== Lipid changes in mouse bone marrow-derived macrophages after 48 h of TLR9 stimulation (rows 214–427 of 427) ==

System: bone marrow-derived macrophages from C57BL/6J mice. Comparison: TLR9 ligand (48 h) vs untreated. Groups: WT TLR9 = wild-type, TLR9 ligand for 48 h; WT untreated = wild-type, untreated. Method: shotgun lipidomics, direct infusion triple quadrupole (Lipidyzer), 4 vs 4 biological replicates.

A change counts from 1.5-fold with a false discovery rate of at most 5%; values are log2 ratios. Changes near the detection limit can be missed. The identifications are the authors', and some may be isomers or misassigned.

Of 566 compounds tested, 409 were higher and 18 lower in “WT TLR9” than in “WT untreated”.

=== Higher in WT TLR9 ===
TG 16:0_38:5: +1.8, 4/4 agree, q=2e-09
TG 22:6_34:1: +1.8, 4/4 agree, q=1e-09
PE 18:1/14:1: +1.7, 4/4 agree, q=1e-10
TG 16:0_36:0: +1.7, 4/4 agree, q=2e-10
DG 15:0_18:1: +1.7, 4/4 agree, q=2e-08
PE P-18:0/16:1: +1.7, 4/4 agree, q=9e-11
DG 18:1_22:4: +1.7, 4/4 agree, q=4e-09
TG 18:2_35:1: +1.7, 3/3 agree, q=1e-06
PE P-16:1/18:1: +1.7, 4/4 agree, q=7e-11
TG 20:4_34:1: +1.7, 4/4 agree, q=2e-09
PC 18:1/16:1: +1.7, 4/4 agree, q=4e-12
TG 18:1_37:3: +1.7, 4/4 agree, q=3e-08
TG 18:1_38:6: +1.7, 4/4 agree, q=1e-08
PE P-16:0/18:2: +1.7, 4/4 agree, q=1e-10
TG 16:0_40:6: +1.7, 4/4 agree, q=6e-09
TG 20:2_32:0: +1.7, 4/4 agree, q=1e-08
PE 16:0/18:3: +1.6, 4/4 agree, q=4e-07
PE 18:0/14:0: +1.6, 4/4 agree, q=5e-10
PE 16:0/16:0: +1.6, 4/4 agree, q=8e-11
PE 16:0/18:1: +1.6, 4/4 agree, q=4e-11
PE P-16:0/18:1: +1.6, 4/4 agree, q=3e-11
TG 18:1_36:0: +1.6, 4/4 agree, q=5e-10
CE 15:0: +1.6, 4/4 agree, q=5e-07
Cer 18:1;O2/26:1: +1.6, 4/4 agree, q=6e-09
CE 18:1: +1.6, 4/4 agree, q=1e-10
TG 16:1_36:0: +1.6, 4/4 agree, q=4e-10
TG 18:1_34:3: +1.6, 4/4 agree, q=4e-07
PE P-18:1/18:2: +1.6, 4/4 agree, q=1e-09
Hex2Cer 24:0: +1.6, 4/4 agree, q=6e-10
TG 18:0_40:7: +1.6, 4/4 agree, q=2e-07
HexCer with a 24:0 acyl chain: +1.6, 4/4 agree, q=4e-11
PC 14:0/20:1: +1.6, 4/4 agree, q=5e-08
TG 18:1_36:4: +1.6, 4/4 agree, q=3e-08
TG 15:0_40:7: +1.6, 4/4 agree, q=4e-09
TG 16:1_36:3: +1.5, 4/4 agree, q=3e-07
TG 18:0_38:2: +1.5, 4/4 agree, q=5e-10
TG 18:1_36:3: +1.5, 4/4 agree, q=9e-10
TG 18:2_34:1: +1.5, 4/4 agree, q=6e-10
TG 20:4_36:2: +1.5, 4/4 agree, q=1e-08
TG 22:5_34:1: +1.5, 4/4 agree, q=3e-09
CE 20:1: +1.5, 4/4 agree, q=5e-09
PE 16:0/20:4: +1.5, 4/4 agree, q=2e-10
TG 18:0_38:6: +1.5, 4/4 agree, q=1e-06
FA 14:0: +1.5, 4/4 agree, q=3e-11
PC 16:0/18:1: +1.5, 4/4 agree, q=1e-11
DG 18:0_18:1: +1.5, 4/4 agree, q=4e-11
PE 14:0/20:4: +1.5, 4/4 agree, q=1e-06
PE O-16:0/18:2: +1.5, 4/4 agree, q=5e-09
PE P-16:0/18:0: +1.5, 4/4 agree, q=1e-10
PE 18:0/16:0: +1.5, 4/4 agree, q=1e-08
PE 17:0/18:2: +1.5, 4/4 agree, q=9e-07
TG 20:2_34:1: +1.5, 4/4 agree, q=8e-09
PE 18:2/16:1: +1.5, 4/4 agree, q=1e-09
DG 18:1_18:1: +1.5, 4/4 agree, q=2e-11
DG 18:1_20:1: +1.5, 4/4 agree, q=5e-09
TG 22:4_34:1: +1.4, 4/4 agree, q=2e-08
TG 22:6_34:0: +1.4, 4/4 agree, q=4e-08
TG 20:2_34:2: +1.4, 3/3 agree, q=3e-05
TG 18:1_38:5: +1.4, 4/4 agree, q=5e-09
TG 20:3_32:0: +1.4, 4/4 agree, q=4e-08
HexCer 18:1;O2/18:0: +1.4, 4/4 agree, q=8e-10
TG 22:5_36:1: +1.4, 4/4 agree, q=1e-08
DG 16:0_18:0: +1.4, 4/4 agree, q=9e-10
TG 16:0_40:5: +1.4, 4/4 agree, q=3e-09
PE P-18:1/18:1: +1.4, 4/4 agree, q=6e-10
TG 18:0_36:1: +1.4, 4/4 agree, q=5e-10
PC 16:0/14:0: +1.4, 4/4 agree, q=2e-10
TG 16:0_40:4: +1.4, 4/4 agree, q=1e-07
TG 18:2_34:2: +1.4, 3/3 agree, q=1e-05
TG 18:0_36:4: +1.4, 4/4 agree, q=5e-07
TG 22:5_34:0: +1.4, 4/4 agree, q=1e-07
PC 16:0/20:1: +1.3, 4/4 agree, q=3e-09
PC 16:0/12:0: +1.3, 4/4 agree, q=1e-07
TG 18:0_36:0: +1.3, 4/4 agree, q=1e-09
PC 20:0/18:1: +1.3, 4/4 agree, q=3e-09
FA 16:1: +1.3, 4/4 agree, q=3e-11
TG 20:4_34:0: +1.3, 4/4 agree, q=3e-09
TG 18:0_34:0: +1.3, 4/4 agree, q=5e-10
TG 16:0_38:4: +1.3, 4/4 agree, q=9e-09
PE 15:0/18:1: +1.3, 4/4 agree, q=1e-07
TG 16:0_38:3: +1.3, 4/4 agree, q=5e-09
TG 16:0_40:3: +1.3, 4/4 agree, q=6e-06
PE O-18:0/18:2: +1.3, 4/4 agree, q=3e-08
Hex2Cer 22:0: +1.3, 4/4 agree, q=7e-06
TG 18:2_36:2: +1.3, 4/4 agree, q=4e-08
DG 16:0_18:2: +1.3, 4/4 agree, q=1e-09
TG 16:1_38:4: +1.3, 4/4 agree, q=6e-07
PE 18:0/18:2: +1.3, 4/4 agree, q=8e-10
TG 18:2_34:0: +1.3, 4/4 agree, q=2e-08
TG 18:1_40:6: +1.3, 4/4 agree, q=5e-08
TG 22:6_36:2: +1.3, 4/4 agree, q=2e-08
TG 22:6_36:1: +1.3, 4/4 agree, q=3e-08
PC 18:1/20:1: +1.3, 4/4 agree, q=2e-10
PE 18:0/15:0: +1.3, 4/4 agree, q=4e-08
HexCer with a 22:0 acyl chain: +1.2, 4/4 agree, q=8e-10
PE 18:0/17:0: +1.2, 4/4 agree, q=2e-08
PE 16:0/22:6: +1.2, 4/4 agree, q=2e-07
PE O-16:0/20:1: +1.2, 4/4 agree, q=4e-09
CE 16:1: +1.2, 4/4 agree, q=2e-08
TG 18:1_40:5: +1.2, 4/4 agree, q=1e-06
PC 17:0/18:1: +1.2, 4/4 agree, q=1e-09
PE 18:1/18:2: +1.2, 4/4 agree, q=1e-08
TG 18:1_40:4: +1.2, 4/4 agree, q=4e-08
PC 12:0/18:1: +1.2, 4/4 agree, q=4e-09
TG 20:4_36:1: +1.2, 4/4 agree, q=2e-08
Cer 18:1;O2/16:0: +1.2, 4/4 agree, q=8e-10
PC 18:0/20:1: +1.2, 4/4 agree, q=1e-08
HexCer 18:1;O2/20:0: +1.2, 4/4 agree, q=5e-09
PE 17:0/18:1: +1.2, 4/4 agree, q=3e-10
TG 20:4_38:2: +1.2, 3/3 agree, q=3e-06
LPE 16:1: +1.2, 4/4 agree, q=2e-08
CE 17:0: +1.2, 4/4 agree, q=2e-07
PC 18:0/18:1: +1.2, 4/4 agree, q=7e-11
TG 20:1_36:3: +1.2, 4/4 agree, q=2e-06
PE P-18:0/18:0: +1.2, 4/4 agree, q=6e-09
PE O-18:0/18:1: +1.2, 4/4 agree, q=2e-08
FA 16:0: +1.1, 4/4 agree, q=2e-10
PE 18:1/18:1: +1.1, 4/4 agree, q=2e-09
TG 22:5_36:2: +1.1, 4/4 agree, q=1e-06
TG 18:0_38:5: +1.1, 4/4 agree, q=4e-07
Cer 18:0;O2/16:0: +1.1, 4/4 agree, q=1e-07
TG 20:2_36:2: +1.1, 4/4 agree, q=6e-07
Cer 18:0;O2/22:0: +1.1, 4/4 agree, q=5e-08
TG 18:0_40:6: +1.1, 4/4 agree, q=9e-08
TG 16:1_38:3: +1.1, 4/4 agree, q=3e-06
TG 18:1_38:3: +1.1, 4/4 agree, q=3e-08
TG 20:3_34:1: +1.1, 4/4 agree, q=2e-07
CE 22:1: +1.1, 4/4 agree, q=2e-07
PE P-18:1/18:0: +1.1, 4/4 agree, q=6e-08
CE 18:0: +1.1, 4/4 agree, q=3e-08
TG 18:1_38:4: +1.1, 4/4 agree, q=2e-08
LPE 16:0: +1.1, 4/4 agree, q=3e-08
PE 16:0/20:3: +1.1, 4/4 agree, q=2e-08
TG 18:0_36:3: +1.1, 4/4 agree, q=2e-07
PE 17:0/20:4: +1.1, 4/4 agree, q=5e-09
PE 16:0/22:4: +1.1, 4/4 agree, q=3e-08
PE 18:0/18:3: +1.1, 4/4 agree, q=1e-06
TG 12:0_24:0: +1.1, 4/4 agree, q=0.001
PC 14:0/18:2: +1.1, 4/4 agree, q=2e-07
CE 16:0: +1.0, 4/4 agree, q=8e-08
PE P-18:0/18:2: +1.0, 4/4 agree, q=5e-08
TG 18:2_36:1: +1.0, 4/4 agree, q=3e-07
PE P-16:0/18:3: +1.0, 4/4 agree, q=3e-06
Cer 18:1;O2/24:0: +1.0, 4/4 agree, q=3e-09
TG 22:4_34:0: +1.0, 4/4 agree, q=6e-06
PE 17:0/22:4: +1.0, 3/3 agree, q=0.0006
FA 20:1: +1.0, 4/4 agree, q=2e-09
PE P-18:0/18:1: +1.0, 4/4 agree, q=3e-09
PC 18:0/12:0: +1.0, 4/4 agree, q=2e-05
Cer 18:1;O2/14:0: +1.0, 4/4 agree, q=6e-06
Cer 18:0;O2/24:0: +1.0, 4/4 agree, q=9e-07
PE 16:0/20:1: +1.0, 4/4 agree, q=1e-07
FA 15:0: +1.0, 4/4 agree, q=1e-08
PE 18:1/18:3: +1.0, 4/4 agree, q=1e-05
PE 17:0/22:5: +1.0, 4/4 agree, q=1e-07
PC 18:0/18:0: +1.0, 4/4 agree, q=3e-07
PE O-18:0/18:0: +1.0, 4/4 agree, q=6e-07
PE P-16:0/20:1: +1.0, 4/4 agree, q=2e-08
TG 14:1_36:1: +1.0, 3/3 agree, q=6e-05
PE 18:0/18:1: +1.0, 4/4 agree, q=2e-08
PC 15:0/18:1: +1.0, 4/4 agree, q=7e-09
Cer 18:1;O2/24:1: +0.9, 4/4 agree, q=2e-09
PC 18:1/18:1: +0.9, 4/4 agree, q=9e-10
FA 18:1: +0.9, 4/4 agree, q=6e-10
TG 20:2_36:1: +0.9, 4/4 agree, q=4e-07
FA 22:1: +0.9, 4/4 agree, q=2e-07
CE 20:0: +0.9, 4/4 agree, q=3e-05
DG 20:0_20:0: +0.9, 2/2 agree, q=3e-05
PC 18:0/14:0: +0.9, 4/4 agree, q=2e-08
TG 20:2_34:0: +0.9, 4/4 agree, q=3e-06
Cer 18:0;O2/24:1: +0.9, 4/4 agree, q=3e-06
TG 20:3_36:2: +0.9, 4/4 agree, q=5e-06
PE 18:1/20:1: +0.9, 4/4 agree, q=2e-07
DG 18:0_18:2: +0.8, 4/4 agree, q=1e-07
TG 18:2_36:0: +0.8, 4/4 agree, q=9e-06
Cer 18:1;O2/22:1: +0.8, 4/4 agree, q=5e-07
LPC 14:0: +0.8, 4/4 agree, q=2e-05
FA 20:0: +0.8, 4/4 agree, q=4e-08
PE O-18:0/16:0: +0.8, 4/4 agree, q=2e-07
DG 18:0_22:6: +0.8, 4/4 agree, q=2e-05
Cer 18:1;O2/20:0: +0.8, 4/4 agree, q=2e-06
PC 16:0/18:0: +0.8, 4/4 agree, q=1e-08
PE P-18:1/18:3: +0.8, 4/4 agree, q=2e-05
DG 16:0_20:4: +0.8, 4/4 agree, q=5e-06
PE P-18:1/20:1: +0.8, 4/4 agree, q=2e-07
Cer 18:1;O2/22:0: +0.8, 4/4 agree, q=2e-07
PE 16:0/20:2: +0.8, 4/4 agree, q=4e-07
FA 17:0: +0.8, 4/4 agree, q=9e-08
DG 18:1_22:5: +0.8, 4/4 agree, q=0.0005
DG 18:1_18:2: +0.7, 4/4 agree, q=2e-06
Cer 18:1;O2/18:0: +0.7, 4/4 agree, q=3e-06
PC 16:0/18:2: +0.7, 4/4 agree, q=5e-09
TG 20:4_36:4: +0.7, 3/3 agree, q=2e-05
DG 16:0_20:3: +0.7, 4/4 agree, q=0.004
LPE 17:0: +0.7, 4/4 agree, q=2e-06
TG 18:0_38:4: +0.7, 4/4 agree, q=3e-06
PE 18:0/18:0: +0.7, 4/4 agree, q=2e-06
PE 16:0/22:2: +0.7, 3/3 agree, q=7e-05
FA 14:1: +0.7, 4/4 agree, q=7e-05
PE O-16:0/22:6: +0.7, 4/4 agree, q=0.0001
PE 18:1/20:4: +0.7, 4/4 agree, q=4e-07
LPE 20:1: +0.7, 4/4 agree, q=9e-06
PE 18:0/22:6: +0.6, 4/4 agree, q=9e-06
PE 18:0/22:4: +0.6, 4/4 agree, q=2e-06
PE P-16:0/16:0: +0.6, 4/4 agree, q=1e-06
PE 16:0/22:1: +0.6, 4/4 agree, q=9e-05
PE 18:1/22:4: +0.6, 4/4 agree, q=3e-06
PE 18:1/22:6: +0.6, 4/4 agree, q=0.0001
PE 18:2/20:1: +0.6, 4/4 agree, q=0.001
LPE 18:0: +0.6, 4/4 agree, q=3e-06
PE 17:0/22:6: +0.6, 4/4 agree, q=8e-05
PE O-16:0/20:2: +0.6, 4/4 agree, q=5e-06
FA 18:4: +0.6, 4/4 agree, q=5e-05
Cer 18:0;O2/18:0: +0.6, 2/2 agree, q=0.01